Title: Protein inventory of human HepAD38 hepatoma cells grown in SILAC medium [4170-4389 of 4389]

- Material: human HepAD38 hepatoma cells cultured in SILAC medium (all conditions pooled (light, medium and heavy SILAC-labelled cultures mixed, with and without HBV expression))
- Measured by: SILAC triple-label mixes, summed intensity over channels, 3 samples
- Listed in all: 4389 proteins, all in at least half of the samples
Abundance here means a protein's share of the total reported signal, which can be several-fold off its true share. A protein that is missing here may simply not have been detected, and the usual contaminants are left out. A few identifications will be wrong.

Antigen peptide transporter 2 (TAP2): 2 ppm; Cationic amino acid transporter 2 (SLC7A2): 2 ppm, seen in 2 of 3; Cell adhesion molecule 4 (CADM4): 2 ppm, seen in 2 of 3; Transcriptional regulator ATRX (ATRX): 2 ppm, seen in 2 of 3; tRNA-dihydrouridine(16/17) synthase [NAD(P)(+)]-like (DUS1L): 2 ppm, seen in 2 of 3; Anaphase-promoting complex subunit 2 (ANAPC2): 2 ppm; Man(5)GlcNAc(2)-PP-dolichol translocation protein RFT1 (RFT1): 2 ppm; Helicase-like transcription factor (HLTF): 2 ppm; Tetratricopeptide repeat protein 5 (TTC5): 2 ppm, seen in 2 of 3; ATP-dependent 6-phosphofructokinase, platelet type (PFKP): 2 ppm, seen in 2 of 3; Nuclear exosome regulator NRDE2 (NRDE2): 2 ppm, seen in 2 of 3.
Cyclin-dependent kinase inhibitor 2A (CDKN2A): 2 ppm, seen in 2 of 3; Actin nucleation-promoting factor WASL (WASL): 2 ppm; Intron Large complex component GCFC2 (GCFC2): 2 ppm, seen in 2 of 3; Integrator complex subunit 7 (INTS7): 2 ppm; NADH dehydrogenase (ubiquinone) complex I, assembly factor 6 (NDUFAF6): 2 ppm; Anaphase-promoting complex subunit 5 (ANAPC5): 1.9 ppm, seen in 2 of 3; 5-aminolevulinate synthase, non-specific, mitochondrial (ALAS1): 1.9 ppm, seen in 2 of 3; WD repeat-containing protein 48 (WDR48): 1.9 ppm, seen in 2 of 3; Probable D-lactate dehydrogenase, mitochondrial (LDHD): 1.9 ppm; Arginase-1 (ARG1): 1.9 ppm, seen in 2 of 3; Serine/threonine-protein phosphatase 6 regulatory ankyrin repeat subunit A (ANKRD28): 1.9 ppm.
Spindlin-1 (SPIN1/SPIN3): 1.9 ppm, seen in 2 of 3; tRNA (adenine(58)-N(1))-methyltransferase, mitochondrial (TRMT61B): 1.9 ppm, seen in 2 of 3; Protein phosphatase Slingshot homolog 3 (SSH3): 1.9 ppm; Acyl-CoA (8-3)-desaturase (FADS1): 1.9 ppm, seen in 2 of 3; Eukaryotic translation initiation factor 4 gamma 3 (EIF4G3): 1.9 ppm, seen in 2 of 3; NLR family member X1 (NLRX1): 1.9 ppm, seen in 2 of 3; Cingulin-like protein 1 (CGNL1): 1.9 ppm; Transducin-like enhancer protein 1 (TLE1/TLE4/TLE2/…): 1.9 ppm; 6-phosphofructo-2-kinase/fructose-2,6-bisphosphatase 2 (PFKFB2): 1.9 ppm; Terminal uridylyltransferase 4 (TUT4): 1.9 ppm, seen in 2 of 3; Serine/threonine-protein kinase Nek3 (NEK3): 1.9 ppm, seen in 2 of 3.
Tetratricopeptide repeat protein 4 (TTC4): 1.9 ppm, seen in 2 of 3; Vacuolar fusion protein CCZ1 homolog (CCZ1/CCZ1B): 1.9 ppm, seen in 2 of 3; Exocyst complex component 8 (EXOC8): 1.9 ppm; Serine/threonine-protein kinase tousled-like 1 (TLK1): 1.9 ppm, seen in 2 of 3; Coiled-coil domain-containing protein 43 (CCDC43): 1.9 ppm, seen in 2 of 3; Biorientation of chromosomes in cell division protein 1-like 1 (BOD1L1): 1.9 ppm, seen in 2 of 3; Nuclease EXOG, mitochondrial (EXOG): 1.8 ppm, seen in 2 of 3; TATA element modulatory factor (TMF1): 1.8 ppm; N-acetylgalactosamine-6-sulfatase (GALNS): 1.8 ppm, seen in 2 of 3; Uridine-cytidine kinase-like 1 (UCKL1): 1.8 ppm, seen in 2 of 3; Prostamide/prostaglandin F synthase (PRXL2B): 1.8 ppm, seen in 2 of 3.
Ras-related protein Rab-12 (RAB12): 1.8 ppm, seen in 2 of 3; Endoplasmic reticulum aminopeptidase 2 (ERAP2): 1.8 ppm, seen in 2 of 3; Centromere protein F (CENPF): 1.8 ppm, seen in 2 of 3; Four and a half LIM domains protein 2 (FHL2): 1.8 ppm, seen in 2 of 3; RNA polymerase II-associated protein 1 (RPAP1): 1.8 ppm, seen in 2 of 3; E3 ubiquitin-protein ligase ZNF598 (ZNF598): 1.8 ppm, seen in 2 of 3; Alpha-1-acid glycoprotein 1 (ORM1): 1.8 ppm, seen in 2 of 3; Trafficking protein particle complex subunit 4 (TRAPPC4): 1.8 ppm, seen in 2 of 3; Ribosomal RNA processing protein 36 homolog (RRP36): 1.8 ppm; Paired amphipathic helix protein Sin3b (SIN3B): 1.8 ppm, seen in 2 of 3; DNA (cytosine-5)-methyltransferase 3A (DNMT3A): 1.8 ppm, seen in 2 of 3.
Trafficking protein particle complex subunit 12 (TRAPPC12): 1.8 ppm, seen in 2 of 3; Arf-GAP with coiled-coil, ANK repeat and PH domain-containing protein 2 (ACAP2): 1.8 ppm, seen in 2 of 3; Serine/threonine-protein phosphatase 1 regulatory subunit 10 (PPP1R10): 1.7 ppm; Metal transporter CNNM4 (CNNM4): 1.7 ppm, seen in 2 of 3; Exocyst complex component 1 (EXOC1): 1.7 ppm, seen in 2 of 3; Protein mono-ADP-ribosyltransferase PARP4 (PARP4): 1.7 ppm, seen in 2 of 3; DNA polymerase subunit gamma-1 (POLG): 1.7 ppm; DET1- and DDB1-associated protein 1 (DDA1): 1.7 ppm, seen in 2 of 3; Armadillo repeat-containing protein 8 (ARMC8): 1.7 ppm; Protein phosphatase 1 regulatory subunit 21 (PPP1R21): 1.7 ppm, seen in 2 of 3; Sorting nexin-7 (SNX7): 1.7 ppm, seen in 2 of 3.
Gigaxonin (GAN): 1.7 ppm, seen in 2 of 3; Serine/threonine-protein kinase N1 (PKN1): 1.7 ppm, seen in 2 of 3; Disintegrin and metalloproteinase domain-containing protein 17 (ADAM17): 1.7 ppm, seen in 2 of 3; TBC1 domain family member 8B (TBC1D8B): 1.7 ppm, seen in 2 of 3; F-box only protein 3 (FBXO3): 1.7 ppm, seen in 2 of 3; DNA polymerase alpha catalytic subunit (POLA1): 1.6 ppm, seen in 2 of 3; Protein DPCD (DPCD): 1.6 ppm; Transcription initiation factor TFIID subunit 9B (TAF9B/TAF9): 1.6 ppm, seen in 2 of 3; 5'-3' exoribonuclease 1 (XRN1): 1.6 ppm; Optineurin (OPTN): 1.6 ppm, seen in 2 of 3; Transforming acidic coiled-coil-containing protein 3 (TACC3): 1.6 ppm, seen in 2 of 3.
ATP-binding cassette sub-family C member 3 (ABCC3): 1.6 ppm, seen in 2 of 3; Importin-8 (IPO8): 1.6 ppm; Nucleus accumbens-associated protein 1 (NACC1): 1.6 ppm, seen in 2 of 3; Zinc finger CCCH domain-containing protein 7A (ZC3H7A): 1.6 ppm, seen in 2 of 3; Gem-associated protein 6 (GEMIN6): 1.6 ppm, seen in 2 of 3; NEDD4-like E3 ubiquitin-protein ligase WWP2 (WWP2): 1.6 ppm, seen in 2 of 3; Probable E3 ubiquitin-protein ligase IRF2BPL (IRF2BPL): 1.6 ppm, seen in 2 of 3; C2 domain-containing protein 5 (C2CD5): 1.6 ppm, seen in 2 of 3; Tyrosine-protein phosphatase non-receptor type 2 (PTPN2): 1.6 ppm, seen in 2 of 3; CTD nuclear envelope phosphatase 1 (CTDNEP1): 1.6 ppm, seen in 2 of 3; Protein GREB1 (GREB1): 1.6 ppm, seen in 2 of 3.
Large ribosomal subunit protein eL42 (RPL36A): 1.6 ppm; ER degradation-enhancing alpha-mannosidase-like protein 3 (EDEM3): 1.5 ppm, seen in 2 of 3; Large subunit GTPase 1 homolog (LSG1): 1.5 ppm, seen in 2 of 3; BAG family molecular chaperone regulator 4 (BAG4): 1.5 ppm; Polyisoprenoid diphosphate/phosphate phosphohydrolase PLPP6 (PLPP6): 1.5 ppm, seen in 2 of 3; Syntaxin-2 (STX2): 1.5 ppm; Alpha-methylacyl-CoA racemase (AMACR): 1.5 ppm, seen in 2 of 3; Serine/threonine-protein kinase RIO2 (RIOK2): 1.5 ppm; SRSF protein kinase 2 (SRPK2): 1.5 ppm; Beta-1,3-galactosyltransferase 6 (B3GALT6): 1.5 ppm; KN motif and ankyrin repeat domain-containing protein 4 (KANK4): 1.5 ppm, seen in 2 of 3.
Phosphatidylinositol 3-kinase catalytic subunit type 3 (PIK3C3): 1.5 ppm, seen in 2 of 3; rRNA methyltransferase 3, mitochondrial (MRM3): 1.5 ppm, seen in 2 of 3; Carboxy-terminal domain RNA polymerase II polypeptide A small phosphatase 1 (CTDSP1): 1.5 ppm, seen in 2 of 3; Chromodomain-helicase-DNA-binding protein 8 (CHD8): 1.5 ppm, seen in 2 of 3; Solute carrier family 12 member 6 (SLC12A6): 1.5 ppm, seen in 2 of 3; Coiled-coil domain-containing protein 9 (CCDC9): 1.4 ppm; MARCKS-related protein (MARCKSL1): 1.4 ppm, seen in 2 of 3; Zinc finger ZZ-type and EF-hand domain-containing protein 1 (ZZEF1): 1.4 ppm, seen in 2 of 3; Ribosome production factor 1 (RPF1): 1.4 ppm, seen in 2 of 3; Antiviral innate immune response receptor RIG-I (RIGI): 1.4 ppm, seen in 2 of 3; Upstream-binding protein 1 (UBP1): 1.4 ppm, seen in 2 of 3.
Neurabin-2 (PPP1R9B): 1.4 ppm, seen in 2 of 3; G patch domain-containing protein 4 (GPATCH4): 1.4 ppm, seen in 2 of 3; Protein timeless homolog (TIMELESS): 1.4 ppm; Splicing regulator ARVCF (ARVCF): 1.4 ppm; SAC3 domain-containing protein 1 (SAC3D1): 1.4 ppm, seen in 2 of 3; Tyrosyl-DNA phosphodiesterase 1 (TDP1): 1.4 ppm, seen in 2 of 3; Zinc finger FYVE domain-containing protein 16 (ZFYVE16): 1.4 ppm; Tuberin (TSC2): 1.4 ppm, seen in 2 of 3; Charged multivesicular body protein 7 (CHMP7): 1.4 ppm; Cell cycle checkpoint protein RAD17 (RAD17): 1.4 ppm; Non-structural maintenance of chromosomes element 1 homolog (NSMCE1): 1.4 ppm, seen in 2 of 3.
RISC-loading complex subunit TARBP2 (TARBP2): 1.3 ppm; B-cell lymphoma/leukemia 10 (BCL10): 1.3 ppm; AT-rich interactive domain-containing protein 4B (ARID4B): 1.3 ppm, seen in 2 of 3; Spermatogenesis-associated serine-rich protein 2 (SPATS2): 1.3 ppm, seen in 2 of 3; AP-4 complex subunit beta-1 (AP4B1): 1.3 ppm, seen in 2 of 3; Volume-regulated anion channel subunit LRRC8A (LRRC8A): 1.3 ppm, seen in 2 of 3; Myosin phosphatase Rho-interacting protein (MPRIP): 1.3 ppm; Vasorin (VASN): 1.3 ppm, seen in 2 of 3; Plexin-B1 (PLXNB1): 1.3 ppm; WD repeat and coiled-coil-containing protein (WDCP): 1.3 ppm; ADP-ribosylation factor-related protein 1 (ARFRP1): 1.3 ppm, seen in 2 of 3.
Proton-coupled folate transporter (SLC46A1): 1.3 ppm; Ran-binding protein 10 (RANBP10): 1.3 ppm, seen in 2 of 3; Ubiquitin-like protein 7 (UBL7): 1.3 ppm, seen in 2 of 3; Very-long-chain (3R)-3-hydroxyacyl-CoA dehydratase 2 (HACD2): 1.3 ppm; 5-taurinomethyluridine-[tRNA] synthase subunit MTO1, mitochondrial (MTO1): 1.2 ppm, seen in 2 of 3; UDP-glucuronosyltransferase 1A8 (UGT1A8/UGT1A10/UGT1A7/…): 1.2 ppm, seen in 2 of 3; C1GALT1-specific chaperone 1 (C1GALT1C1): 1.2 ppm; Leucine-rich repeat and calponin homology domain-containing protein 4 (LRCH4): 1.2 ppm, seen in 2 of 3; Protein TMED8 (TMED8): 1.2 ppm, seen in 2 of 3; Long-chain fatty acid transport protein 3 (SLC27A3): 1.2 ppm, seen in 2 of 3; DNA replication complex GINS protein PSF2 (GINS2): 1.2 ppm.
Tubulin-specific chaperone C (TBCC): 1.2 ppm, seen in 2 of 3; Oxysterol-binding protein-related protein 11 (OSBPL11): 1.2 ppm, seen in 2 of 3; Rho guanine nucleotide exchange factor 2 (ARHGEF2): 1.2 ppm, seen in 2 of 3; 182 kDa tankyrase-1-binding protein (TNKS1BP1): 1.2 ppm, seen in 2 of 3; Uveal autoantigen with coiled-coil domains and ankyrin repeats (UACA): 1.2 ppm, seen in 2 of 3; Sorting nexin-33 (SNX33): 1.2 ppm, seen in 2 of 3; Protein CIP2A (CIP2A): 1.1 ppm, seen in 2 of 3; E3 ubiquitin-protein ligase UBR1 (UBR1): 1.1 ppm, seen in 2 of 3; Dymeclin (DYM): 1.1 ppm, seen in 2 of 3; Acyl-coenzyme A diphosphatase FITM2 (FITM2): 1.1 ppm, seen in 2 of 3; StAR-related lipid transfer protein 7, mitochondrial (STARD7): 1.1 ppm, seen in 2 of 3.
Nucleic acid dioxygenase ALKBH1 (ALKBH1): 1.1 ppm, seen in 2 of 3; Short-chain dehydrogenase/reductase 3 (DHRS3): 1.1 ppm, seen in 2 of 3; Unconventional myosin-IXb (MYO9B): 1.1 ppm, seen in 2 of 3; Ragulator complex protein LAMTOR5 (LAMTOR5): 1.1 ppm, seen in 2 of 3; Solute carrier family 41 member 3 (SLC41A3): 1.1 ppm; Inosine-5'-monophosphate dehydrogenase 1 (IMPDH1): 1.1 ppm, seen in 2 of 3; Pantothenate kinase 2, mitochondrial (PANK2/PANK3/PANK1): 1.1 ppm; Phosphorylase b kinase regulatory subunit alpha, skeletal muscle isoform (PHKA1): 1.1 ppm, seen in 2 of 3; 2-oxoglutarate and iron-dependent oxygenase domain-containing protein 2 (OGFOD2): 1.1 ppm, seen in 2 of 3; E3 ubiquitin-protein ligase UHRF2 (UHRF2): 1 ppm; Double-stranded RNA-binding protein Staufen homolog 2 (STAU2): 1 ppm, seen in 2 of 3.
Methyl-CpG-binding domain protein 1 (MBD1): 1 ppm, seen in 2 of 3; Transcription initiation factor TFIID subunit 1 (TAF1/TAF1L): 1 ppm, seen in 2 of 3; Golgi-associated kinase 1B (GASK1B): 1 ppm, seen in 2 of 3; IQ motif and SEC7 domain-containing protein 1 (IQSEC1): 1 ppm, seen in 2 of 3; Kinesin-like protein KIF3B (KIF3B/KIF3C/KIFC3/…): 0.98 ppm, seen in 2 of 3; Protein KHNYN (KHNYN): 0.97 ppm, seen in 2 of 3; Protein phosphatase PTC7 homolog (PPTC7): 0.96 ppm, seen in 2 of 3; Ankycorbin (RAI14): 0.96 ppm; PHD finger protein 10 (PHF10): 0.95 ppm, seen in 2 of 3; DENN domain-containing protein 4C (DENND4C): 0.94 ppm, seen in 2 of 3; Exportin-6 (XPO6): 0.92 ppm, seen in 2 of 3.
Ras GTPase-activating-like protein IQGAP3 (IQGAP3): 0.92 ppm, seen in 2 of 3; Glutathione S-transferase C-terminal domain-containing protein (GSTCD): 0.9 ppm, seen in 2 of 3; mRNA decay activator protein ZFP36L2 (ZFP36L2): 0.89 ppm, seen in 2 of 3; FAST kinase domain-containing protein 1, mitochondrial (FASTKD1): 0.89 ppm, seen in 2 of 3; Pentatricopeptide repeat-containing protein 1, mitochondrial (PTCD1): 0.89 ppm, seen in 2 of 3; Rap guanine nucleotide exchange factor 6 (RAPGEF6): 0.89 ppm; Death domain-containing protein CRADD (CRADD): 0.89 ppm, seen in 2 of 3; Phytanoyl-CoA dioxygenase domain-containing protein 1 (PHYHD1): 0.88 ppm, seen in 2 of 3; Attractin (ATRN): 0.87 ppm, seen in 2 of 3; Late secretory pathway protein AVL9 homolog (AVL9): 0.87 ppm, seen in 2 of 3; NF-kappa-B-repressing factor (NKRF): 0.87 ppm, seen in 2 of 3.
E3 ubiquitin-protein ligase XIAP (XIAP): 0.86 ppm, seen in 2 of 3; Kelch-like protein 14 (KLHL14): 0.86 ppm, seen in 2 of 3; (Lyso)-N-acylphosphatidylethanolamine lipase (ABHD4): 0.85 ppm, seen in 2 of 3; Unconventional myosin-Ia (MYO1A): 0.82 ppm, seen in 2 of 3; Rab-3A-interacting protein (RAB3IP): 0.82 ppm, seen in 2 of 3; Pre-B-cell leukemia transcription factor 2 (PBX2): 0.82 ppm, seen in 2 of 3; Hyccin (HYCC1): 0.81 ppm, seen in 2 of 3; Vacuolar protein sorting-associated protein 37A (VPS37A): 0.79 ppm, seen in 2 of 3; Epididymis-specific alpha-mannosidase (MAN2B2): 0.76 ppm, seen in 2 of 3; E1A-binding protein p400 (EP400): 0.75 ppm, seen in 2 of 3; Kidney mitochondrial carrier protein 1 (SLC25A30): 0.74 ppm, seen in 2 of 3.
Mediator of RNA polymerase II transcription subunit 30 (MED30): 0.74 ppm, seen in 2 of 3; Tubulin--tyrosine ligase (TTL): 0.73 ppm, seen in 2 of 3; Cytokine receptor-like factor 3 (CRLF3): 0.73 ppm, seen in 2 of 3; Ubiquitin carboxyl-terminal hydrolase MINDY-3 (MINDY3): 0.73 ppm, seen in 2 of 3; Misshapen-like kinase 1 (MINK1): 0.73 ppm, seen in 2 of 3; LIM domain-containing protein ajuba (AJUBA): 0.73 ppm, seen in 2 of 3; DDB1- and CUL4-associated factor 8 (DCAF8): 0.73 ppm, seen in 2 of 3; Beclin-1 (BECN1): 0.69 ppm, seen in 2 of 3; CGG triplet repeat-binding protein 1 (CGGBP1): 0.69 ppm, seen in 2 of 3; ATPase inhibitor, mitochondrial (ATP5IF1): 0.68 ppm, seen in 2 of 3; HAUS augmin-like complex subunit 6 (HAUS6): 0.66 ppm, seen in 2 of 3.
Vesicle transport protein SFT2B (SFT2D2): 0.66 ppm, seen in 2 of 3; Mitotic interactor and substrate of PLK1 (MISP): 0.61 ppm, seen in 2 of 3; Xaa-Pro aminopeptidase 2 (XPNPEP2): 0.6 ppm, seen in 2 of 3; NF-X1-type zinc finger protein NFXL1 (NFXL1): 0.6 ppm, seen in 2 of 3; Dedicator of cytokinesis protein 6 (DOCK6): 0.57 ppm, seen in 2 of 3; Inositol-trisphosphate 3-kinase A (ITPKA): 0.55 ppm, seen in 2 of 3; Heat shock 70 kDa protein 13 (HSPA13): 0.54 ppm, seen in 2 of 3; Zinc finger protein 556 (ZNF556): 0.51 ppm, seen in 2 of 3; Serine/threonine-protein kinase MARK2 (MARK2/MARK4/MARK3): 0.43 ppm, seen in 2 of 3; Codanin-1 (CDAN1): 0.43 ppm; All trans-polyprenyl-diphosphate synthase PDSS1 (PDSS1): 0.37 ppm, seen in 2 of 3.